== Prss21, Serine protease 21, Rattus norvegicus ==

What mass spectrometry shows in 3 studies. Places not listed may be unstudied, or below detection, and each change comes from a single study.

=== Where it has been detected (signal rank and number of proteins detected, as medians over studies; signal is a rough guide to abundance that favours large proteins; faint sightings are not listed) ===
  testis — no. 1600 of 4400 (2 studies, 1100 to 2000)
  spermatids — no. 2000 of 4200 (1 study)
  spermatocytes — no. 2400 of 4300 (1 study)

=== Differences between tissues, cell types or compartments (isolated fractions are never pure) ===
  testis vs kidney, in Rattus norvegicus: quantified only in testis (n=4)